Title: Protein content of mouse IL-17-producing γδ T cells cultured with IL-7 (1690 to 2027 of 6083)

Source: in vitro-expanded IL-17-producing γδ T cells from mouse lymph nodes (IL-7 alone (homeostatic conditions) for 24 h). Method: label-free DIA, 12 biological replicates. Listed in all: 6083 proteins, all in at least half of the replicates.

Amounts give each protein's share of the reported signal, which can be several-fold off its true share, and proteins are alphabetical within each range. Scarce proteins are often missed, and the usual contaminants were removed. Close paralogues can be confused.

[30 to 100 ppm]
gene,protein_id,protein
Aarsd1,Q3THG9,Alanyl-tRNA editing protein Aarsd1
Abi1,Q8CBW3,Abl interactor 1
Abracl,Q4KML4,Costars family protein ABRACL
Acaca,Q5SWU9,Acetyl-CoA carboxylase 1
Acadvl,P50544,"Very long-chain specific acyl-CoA dehydrogenase, mitochondrial"
Acot2,Q9QYR9,"Acyl-coenzyme A thioesterase 2, mitochondrial"
Actr10,Q9QZB7,Actin-related protein 10
Adprs,Q8CG72,ADP-ribosylhydrolase ARH3
Adsl,P54822,Adenylosuccinate lyase
Agap2,Q3UHD9,"Arf-GAP with GTPase, ANK repeat and PH domain-containing protein 2"
Ago2,Q8CJG0,Protein argonaute-2
Aifm1,Q9Z0X1,"Apoptosis-inducing factor 1, mitochondrial"
Ak4,Q9WUR9,"Adenylate kinase 4, mitochondrial"
Akap8l,Q9R0L7,A-kinase anchor protein 8-like
Akt1,P31750,RAC-alpha serine/threonine-protein kinase
Aldh1b1,Q9CZS1,"Aldehyde dehydrogenase X, mitochondrial"
Alg8,Q6P8H8,"Dolichyl pyrophosphate Glc1Man9GlcNAc2 alpha-1,3-glucosyltransferase"
Anxa4,P97429,Annexin A4
Ap1g1,P22892,AP-1 complex subunit gamma-1
Ap2a1,P17426,AP-2 complex subunit alpha-1
Ap2a2,P17427,AP-2 complex subunit alpha-2
Ap2s1,P62743,AP-2 complex subunit sigma
Ap3s1,Q9DCR2,AP-3 complex subunit sigma-1
Apbb1ip,Q8R5A3,Amyloid beta A4 precursor protein-binding family B member 1-interacting protein
Apeh,Q8R146,Acylamino-acid-releasing enzyme
Apex1,P28352,DNA repair nuclease/redox regulator APEX1
Apip,Q9WVQ5,Methylthioribulose-1-phosphate dehydratase
Apool,Q78IK4,MICOS complex subunit Mic27
Arhgap15,Q811M1,Rho GTPase-activating protein 15
Arhgap30,Q640N3,Rho GTPase-activating protein 30
Arhgef2,Q60875,Rho guanine nucleotide exchange factor 2
Arl1,P61211,ADP-ribosylation factor-like protein 1
Arl2,Q9D0J4,ADP-ribosylation factor-like protein 2
Arl3,Q9WUL7,ADP-ribosylation factor-like protein 3
Arl6ip1,Q9JKW0,ADP-ribosylation factor-like protein 6-interacting protein 1
Asah1,Q9WV54,Acid ceramidase
Asns,Q61024,Asparagine synthetase [glutamine-hydrolyzing]
Atad1,Q9D5T0,Outer mitochondrial transmembrane helix translocase
Atg7,Q9D906,Ubiquitin-like modifier-activating enzyme ATG7
Atp6v0d1,P51863,V-type proton ATPase subunit d 1
Auh,Q9JLZ3,"Methylglutaconyl-CoA hydratase, mitochondrial"
Baz1b,Q9Z277,Tyrosine-protein kinase BAZ1B
Bcas2,Q9D287,Pre-mRNA-splicing factor SPF27
Bcl7c,O08664,B-cell CLL/lymphoma 7 protein family member C
Birc6,O88738,Dual E2 ubiquitin-conjugating enzyme/E3 ubiquitin-protein ligase BIRC6
C3,P01027,Complement C3
Carm1,Q9WVG6,Histone-arginine methyltransferase CARM1
Casp1,P29452,Caspase-1
Ccar1,Q8CH18,Cell division cycle and apoptosis regulator protein 1
Ccdc25,Q78PG9,Coiled-coil domain-containing protein 25
Ccdc47,Q9D024,PAT complex subunit CCDC47
Ccz1,Q8C1Y8,Vacuolar fusion protein CCZ1 homolog
Cdc5l,Q6A068,Cell division cycle 5-like protein
Cep97,Q9CZ62,Centrosomal protein of 97 kDa
Chchd2,Q9D1L0,Coiled-coil-helix-coiled-coil-helix domain-containing protein 2
Chmp3,Q9CQ10,Charged multivesicular body protein 3
Cnpy2,Q9QXT0,Protein canopy homolog 2
Cog4,Q8R1U1,Conserved oligomeric Golgi complex subunit 4
Copg2,Q9QXK3,Coatomer subunit gamma-2
Cops4,O88544,COP9 signalosome complex subunit 4
Crlf3,Q9Z2L7,Cytokine receptor-like factor 3
Cstf1,Q99LC2,Cleavage stimulation factor subunit 1
Cstf3,Q99LI7,Cleavage stimulation factor subunit 3
Ctps1,P70698,CTP synthase 1
Ctsw,P56203,Cathepsin W
Ctsz,Q9WUU7,Cathepsin Z
Custos,Q3UY34,Protein CUSTOS
Cxcr6,Q9EQ16,C-X-C chemokine receptor type 6
Dcaf7,P61963,DDB1- and CUL4-associated factor 7
Dcps,Q9DAR7,m7GpppX diphosphatase
Dctn1,O08788,Dynactin subunit 1
Dctpp1,Q9QY93,dCTP pyrophosphatase 1
Ddx18,Q8K363,ATP-dependent RNA helicase DDX18
Ddx24,Q9ESV0,ATP-dependent RNA helicase DDX24
Ddx42,Q810A7,ATP-dependent RNA helicase DDX42
Decr1,Q9CQ62,"2,4-dienoyl-CoA reductase [(3E)-enoyl-CoA-producing], mitochondrial"
Dennd10,Q9D8N2,DENN domain-containing protein 10
Denr,Q9CQJ6,Density-regulated protein
Dglucy,Q8BH86,"D-glutamate cyclase, mitochondrial"
Dhcr7,O88455,7-dehydrocholesterol reductase
Dhx30,Q99PU8,ATP-dependent RNA helicase DHX30
Dnaja4,Q9JMC3,DnaJ homolog subfamily A member 4
Dnajc2,P54103,DnaJ homolog subfamily C member 2
Dock5,B2RY04,Dedicator of cytokinesis protein 5
Dr1,Q91WV0,Protein Dr1
Drap1,Q9D6N5,Dr1-associated corepressor
Dstn,Q9R0P5,Destrin
Dtd1,Q9DD18,D-aminoacyl-tRNA deacylase 1
Dynlrb1,P62627,Dynein light chain roadblock-type 1
Ecpas,Q6PDI5,Proteasome adapter and scaffold protein ECM29
Edc4,Q3UJB9,Enhancer of mRNA-decapping protein 4
Efl1,Q8C0D5,Elongation factor-like GTPase 1
Eif1a,Q60872,Eukaryotic translation initiation factor 1A
Eif4e3,Q9DBB5,Eukaryotic translation initiation factor 4E type 3
Eif5,P59325,Eukaryotic translation initiation factor 5
Elp3,Q9CZX0,Elongator complex protein 3
Emc3,Q99KI3,ER membrane protein complex subunit 3
Emc8,O70378,ER membrane protein complex subunit 8
Eml6,Q5SQM0,Echinoderm microtubule-associated protein-like 6
Ep400,Q8CHI8,E1A-binding protein p400
Ethe1,Q9DCM0,"Persulfide dioxygenase ETHE1, mitochondrial"
Evi2b,Q8VD58,Protein EVI2B
Evl,P70429,Ena/VASP-like protein
Ezh2,Q61188,Histone-lysine N-methyltransferase EZH2
Fam107b,Q3TGF2,Protein FAM107B
Fam50a,Q9WV03,Protein FAM50A
Fam98a,Q3TJZ6,Protein FAM98A
Fbxo3,Q9DC63,F-box only protein 3
Fcho1,Q8K285,F-BAR domain only protein 1
Fdx1,P46656,"Adrenodoxin, mitochondrial"
Fdxr,Q61578,"NADPH:adrenodoxin oxidoreductase, mitochondrial"
Fibp,Q9JI19,Acidic fibroblast growth factor intracellular-binding protein
Fip1l1,Q9D824,Pre-mRNA 3'-end-processing factor FIP1
Fli1,P26323,Friend leukemia integration 1 transcription factor
Fn1,P11276,Fibronectin
Ftl1,P29391,Ferritin light chain 1
Ftsj3,Q9DBE9,pre-rRNA 2'-O-ribose RNA methyltransferase FTSJ3
Gak,Q99KY4,Cyclin-G-associated kinase
Galm,Q8K157,Galactose mutarotase
Get3,O54984,ATPase GET3
Gfus,P23591,GDP-L-fucose synthase
Gimap5,Q8BWF2,GTPase IMAP family member 5
Gimap9,G3X987,GTPase IMAP family member 9
Git2,Q9JLQ2,ARF GTPase-activating protein GIT2
Glrx5,Q80Y14,"Glutaredoxin-related protein 5, mitochondrial"
Gltp,Q9JL62,Glycolipid transfer protein
Gmip,Q6PGG2,GEM-interacting protein
Gnaq,P21279,Guanine nucleotide-binding protein G(q) subunit alpha
Gnpda1,O88958,Glucosamine-6-phosphate deaminase 1
Gopc,Q8BH60,Golgi-associated PDZ and coiled-coil motif-containing protein
Grpel1,Q99LP6,"GrpE protein homolog 1, mitochondrial"
Gsdmd,Q9D8T2,Gasdermin-D
Gstt2,Q61133,Glutathione S-transferase theta-2
Gtf2f1,Q3THK3,General transcription factor IIF subunit 1
Hars2,Q99KK9,"Histidine--tRNA ligase, mitochondrial"
Hccs,P53702,Holocytochrome c-type synthase
Hdac3,O88895,Histone deacetylase 3
Hmgcs1,Q8JZK9,"Hydroxymethylglutaryl-CoA synthase, cytoplasmic"
Hmox2,O70252,Heme oxygenase 2
Hsd17b4,P51660,Peroxisomal multifunctional enzyme type 2
Hspa14,Q99M31,Heat shock 70 kDa protein 14
Iah1,Q9DB29,Isoamyl acetate-hydrolyzing esterase 1 homolog
Ifi35,Q9D8C4,Interferon-induced 35 kDa protein homolog
Impdh1,P50096,Inosine-5'-monophosphate dehydrogenase 1
Ints2,Q80UK8,Integrator complex subunit 2
Ints9,Q8K114,Integrator complex subunit 9
Isoc2a,P85094,Isochorismatase domain-containing protein 2A
Isyna1,Q9JHU9,Inositol-3-phosphate synthase 1
Ivd,Q9JHI5,"Isovaleryl-CoA dehydrogenase, mitochondrial"
Jak3,Q62137,Tyrosine-protein kinase JAK3
Kdm1a,Q6ZQ88,Lysine-specific histone demethylase 1A
Kif11,Q6P9P6,Kinesin-like protein KIF11
Kif2a,P28740,Kinesin-like protein KIF2A
Kif4,P33174,Chromosome-associated kinesin KIF4
Klc4,Q9DBS5,Kinesin light chain 4
Kpna2,P52293,Importin subunit alpha-1
Lamtor3,O88653,Ragulator complex protein LAMTOR3
Lap3,Q9CPY7,Cytosol aminopeptidase
Larp4b,Q6A0A2,La-related protein 4B
Larp7,Q05CL8,La-related protein 7
Lars2,Q8VDC0,"Probable leucine--tRNA ligase, mitochondrial"
Lmnb2,P21619,Lamin-B2
Lrpprc,Q6PB66,"Leucine-rich PPR motif-containing protein, mitochondrial"
Lrrc8c,Q8R502,Volume-regulated anion channel subunit LRRC8C
Lsm12,Q9D0R8,Protein LSM12
Lss,Q8BLN5,Lanosterol synthase
Luc7l3,Q5SUF2,Luc7-like protein 3
Man2a1,P27046,Alpha-mannosidase 2
Man2b1,O09159,Lysosomal alpha-mannosidase
Man2b2,O54782,Epididymis-specific alpha-mannosidase
Map4k1,P70218,Mitogen-activated protein kinase kinase kinase kinase 1
Marf1,Q8BJ34,Meiosis regulator and mRNA stability factor 1
Mbd1,Q9Z2E2,Methyl-CpG-binding domain protein 1
Mbd2,Q9Z2E1,Methyl-CpG-binding domain protein 2
Metap2,O08663,Methionine aminopeptidase 2
Mlh1,Q9JK91,DNA mismatch repair protein Mlh1
Mms19,Q9D071,MMS19 nucleotide excision repair protein homolog
Mob3a,Q8BSU7,MOB kinase activator 3A
Mon2,Q80TL7,Protein MON2 homolog
Mrps26,Q80ZS3,Small ribosomal subunit protein mS26
Mtif2,Q91YJ5,"Translation initiation factor IF-2, mitochondrial"
Mtx1,P47802,Metaxin-1
Myo1c,Q9WTI7,Unconventional myosin-Ic
Myo5a,Q99104,Unconventional myosin-Va
Naa10,Q9QY36,N-alpha-acetyltransferase 10
Nat10,Q8K224,RNA cytidine acetyltransferase
Nbeal2,Q6ZQA0,Neurobeachin-like protein 2
Ncbp1,Q3UYV9,Nuclear cap-binding protein subunit 1
Ndufa11,Q9D8B4,NADH dehydrogenase [ubiquinone] 1 alpha subcomplex subunit 11
Ndufa3,Q9CQ91,NADH dehydrogenase [ubiquinone] 1 alpha subcomplex subunit 3
Ndufa6,Q9CQZ5,NADH dehydrogenase [ubiquinone] 1 alpha subcomplex subunit 6
Ndufb5,Q9CQH3,"NADH dehydrogenase [ubiquinone] 1 beta subcomplex subunit 5, mitochondrial"
Nedd4,P46935,E3 ubiquitin-protein ligase NEDD4
Nelfcd,Q922L6,Negative elongation factor D
Nfkb2,Q9WTK5,Nuclear factor NF-kappa-B p100 subunit
Nfu1,Q9QZ23,"NFU1 iron-sulfur cluster scaffold homolog, mitochondrial"
Nipsnap1,O55125,Protein NipSnap homolog 1
Nipsnap2,O55126,Protein NipSnap homolog 2
Nmes1,Q810Q5,Normal mucosa of esophagus-specific gene 1 protein
Npepps,Q11011,Puromycin-sensitive aminopeptidase
Nploc4,P60670,Nuclear protein localization protein 4 homolog
Npm3,Q9CPP0,Nucleoplasmin-3
Nrip3,Q9JJR9,Nuclear receptor-interacting protein 3
Nrm,Q8VC65,Nurim
Nsdhl,Q9R1J0,"Sterol-4-alpha-carboxylate 3-dehydrogenase, decarboxylating"
Nt5c2,Q3V1L4,Cytosolic purine 5'-nucleotidase
Nt5c3b,Q3UFY7,7-methylguanosine phosphate-specific 5'-nucleotidase
Nudt3,Q9JI46,Diphosphoinositol polyphosphate phosphohydrolase 1
Nup50,Q9JIH2,Nuclear pore complex protein Nup50
Nup62,Q63850,Nuclear pore glycoprotein p62
Nxf1,Q99JX7,Nuclear RNA export factor 1
Ogt,Q8CGY8,UDP-N-acetylglucosamine--peptide N-acetylglucosaminyltransferase 110 kDa subunit
P4ha1,Q60715,Prolyl 4-hydroxylase subunit alpha-1
P4ha2,Q60716,Prolyl 4-hydroxylase subunit alpha-2
Papola,Q61183,Poly(A) polymerase alpha
Paxbp1,P58501,PAX3- and PAX7-binding protein 1
Pbk,Q9JJ78,Lymphokine-activated killer T-cell-originated protein kinase
Pcyox1,Q9CQF9,Prenylcysteine oxidase 1
Pfdn1,Q9CWM4,Prefoldin subunit 1
Pfdn2,O70591,Prefoldin subunit 2
Pgam5,Q8BX10,"Serine/threonine-protein phosphatase PGAM5, mitochondrial"
Pgm2,Q7TSV4,Phosphopentomutase
Pin1,Q9QUR7,Peptidyl-prolyl cis-trans isomerase NIMA-interacting 1
Pitpnm1,O35954,Membrane-associated phosphatidylinositol transfer protein 1
Plbd2,Q3TCN2,Putative phospholipase B-like 2
Plekha2,Q9ERS5,Pleckstrin homology domain-containing family A member 2
Plekhf1,Q3TB82,Pleckstrin homology domain-containing family F member 1
Plgrkt,Q9D3P8,Plasminogen receptor (KT)
Pnpt1,Q8K1R3,"Polyribonucleotide nucleotidyltransferase 1, mitochondrial"
Pold2,O35654,DNA polymerase delta subunit 2
Poldip3,Q8BG81,Polymerase delta-interacting protein 3
Polr2b,Q8CFI7,DNA-directed RNA polymerase II subunit RPB2
Ppih,Q9D868,Peptidyl-prolyl cis-trans isomerase H
Ppm1f,Q8CGA0,Protein phosphatase 1F
Ppp1r21,Q3TDD9,Protein phosphatase 1 regulatory subunit 21
Ppp1r7,Q3UM45,Protein phosphatase 1 regulatory subunit 7
Ppp2r1b,Q7TNP2,Serine/threonine-protein phosphatase 2A 65 kDa regulatory subunit A beta isoform
Ppp3r1,Q63810,Calcineurin subunit B type 1
Ppp4c,P97470,Serine/threonine-protein phosphatase 4 catalytic subunit
Ppp5c,Q60676,Serine/threonine-protein phosphatase 5
Ppp6r1,Q7TSI3,Serine/threonine-protein phosphatase 6 regulatory subunit 1
Ppt1,O88531,Palmitoyl-protein thioesterase 1
Prkcq,Q02111,Protein kinase C theta type
Prkd2,Q8BZ03,Serine/threonine-protein kinase D2
Prpf4,Q9DAW6,U4/U6 small nuclear ribonucleoprotein Prp4
Prpf40a,Q9R1C7,Pre-mRNA-processing factor 40 homolog A
Psmd10,Q9Z2X2,26S proteasome non-ATPase regulatory subunit 10
Psmd5,Q8BJY1,26S proteasome non-ATPase regulatory subunit 5
Ptms,Q9D0J8,Parathymosin
Ptpn9,O35239,Tyrosine-protein phosphatase non-receptor type 9
Pyhin1,Q8BV49,Pyrin and HIN domain-containing protein 1
Rab10,P61027,Ras-related protein Rab-10
Rab21,P35282,Ras-related protein Rab-21
Rab37,Q9JKM7,Ras-related protein Rab-37
Rab5a,Q9CQD1,Ras-related protein Rab-5A
Rab5b,P61021,Ras-related protein Rab-5B
Rap1gap2,Q5SVL6,Rap1 GTPase-activating protein 2
Rasgrp1,Q9Z1S3,RAS guanyl-releasing protein 1
Rbm25,B2RY56,RNA-binding protein 25
Rbpj,P31266,Recombining binding protein suppressor of hairless
Rcn2,Q8BP92,Reticulocalbin-2
Rdh11,Q9QYF1,Retinol dehydrogenase 11
Reep5,Q60870,Receptor expression-enhancing protein 5
Rhot1,Q8BG51,Mitochondrial Rho GTPase 1
Ripk1,Q60855,Receptor-interacting serine/threonine-protein kinase 1
Rnf114,Q9ET26,E3 ubiquitin-protein ligase RNF114
Rnf126,Q91YL2,E3 ubiquitin-protein ligase RNF126
Rnf40,Q3U319,E3 ubiquitin-protein ligase BRE1B
Rock1,P70335,Rho-associated protein kinase 1
Rpl36a,P83882,Large ribosomal subunit protein eL42
Rps6ka1,P18653,Ribosomal protein S6 kinase alpha-1
Rrp1b,Q91YK2,Ribosomal RNA processing protein 1 homolog B
Runx3,Q64131,Runt-related transcription factor 3
Sacm1l,Q9EP69,Phosphatidylinositol-3-phosphatase SAC1
Sart3,Q9JLI8,"Spliceosome associated factor 3, U4/U6 recycling protein"
Sec23a,Q01405,Protein transport protein Sec23A
Sec62,Q8BU14,Translocation protein SEC62
Sephs1,Q8BH69,"Selenide, water dikinase 1"
Serhl,Q9EPB5,Serine hydrolase-like protein
Sh3bgrl,Q9JJU8,Adapter Sh3bgrl
Sh3glb2,Q8R3V5,Endophilin-B2
Sin3a,Q60520,Paired amphipathic helix protein Sin3a
Slc25a13,Q9QXX4,"Electrogenic aspartate/glutamate antiporter SLC25A13, mitochondrial"
Slc2a1,P17809,"Solute carrier family 2, facilitated glucose transporter member 1"
Smad3,Q8BUN5,Mothers against decapentaplegic homolog 3
Smap,Q9R0P4,Small acidic protein
Smap2,Q7TN29,Stromal membrane-associated protein 2
Smarca2,Q6DIC0,SWI/SNF-related matrix-associated actin-dependent regulator of chromatin subfamily A member 2
Smarcd2,Q99JR8,SWI/SNF-related matrix-associated actin-dependent regulator of chromatin subfamily D member 2
Smchd1,Q6P5D8,Structural maintenance of chromosomes flexible hinge domain-containing protein 1
Sms,P97355,Spermine synthase
Snx5,Q9D8U8,Sorting nexin-5
Sp110,Q8BVK9,Sp110 nuclear body protein
Srp14,P16254,Signal recognition particle 14 kDa protein
Srp9,P49962,Signal recognition particle 9 kDa protein
Srprb,P47758,Signal recognition particle receptor subunit beta
Stat2,Q9WVL2,Signal transducer and activator of transcription 2
Stim1,P70302,Stromal interaction molecule 1
Stxbp2,Q64324,Syntaxin-binding protein 2
Supt6h,Q62383,Transcription elongation factor SPT6
Susd2,Q9DBX3,Sushi domain-containing protein 2
Sytl1,Q99N80,Synaptotagmin-like protein 1
Tbcel,Q8C5W3,Tubulin-specific chaperone cofactor E-like protein
Tbl1xr1,Q8BHJ5,F-box-like/WD repeat-containing protein TBL1XR1
Tbl3,Q8C4J7,Transducin beta-like protein 3
Thoc5,Q8BKT7,THO complex subunit 5 homolog
Thumpd1,Q99J36,THUMP domain-containing protein 1
Tigar,Q8BZA9,"Fructose-2,6-bisphosphatase TIGAR"
Timm17b,Q9Z0V7,Mitochondrial import inner membrane translocase subunit Tim17-B
Timm50,Q9D880,Mitochondrial import inner membrane translocase subunit TIM50
Tk1,P04184,"Thymidine kinase, cytosolic"
Tm9sf4,Q8BH24,Transmembrane 9 superfamily member 4
Tmem154,Q8C4Q9,Transmembrane protein 154
Tmem160,Q9D938,Transmembrane protein 160
Tmem201,A2A8U2,Transmembrane protein 201
Tnpo2,Q99LG2,Transportin-2
Tpd52l2,Q9CYZ2,Tumor protein D54
Tpr,F6ZDS4,Nucleoprotein TPR
Tradd,Q3U0V2,Tumor necrosis factor receptor type 1-associated DEATH domain protein
Trim14,Q8BVW3,Tripartite motif-containing protein 14
Trnt1,Q8K1J6,"CCA tRNA nucleotidyltransferase 1, mitochondrial"
Tsfm,Q9CZR8,"Elongation factor Ts, mitochondrial"
Tsg101,Q61187,Tumor susceptibility gene 101 protein
Tsnax,Q9QZE7,Translin-associated protein X
Tubg1,P83887,Tubulin gamma-1 chain
Txndc12,Q9CQU0,Thioredoxin domain-containing protein 12
Ubtf,P25976,Nucleolar transcription factor 1
Uchl3,Q9JKB1,Ubiquitin carboxyl-terminal hydrolase isozyme L3
Usp39,Q3TIX9,Ubiquitin carboxyl-terminal hydrolase 39
Usp47,Q8BY87,Ubiquitin carboxyl-terminal hydrolase 47
Usp9x,P70398,Ubiquitin carboxyl-terminal hydrolase 9X
Vps26a,P40336,Vacuolar protein sorting-associated protein 26A
Vps36,Q91XD6,Vacuolar protein-sorting-associated protein 36
Vta1,Q9CR26,Vacuolar protein sorting-associated protein VTA1 homolog
Wdr82,Q8BFQ4,WD repeat-containing protein 82
Xpo4,Q9ESJ0,Exportin-4
Yars1,Q91WQ3,"Tyrosine--tRNA ligase, cytoplasmic"
Zc3hav1,Q3UPF5,Zinc finger CCCH-type antiviral protein 1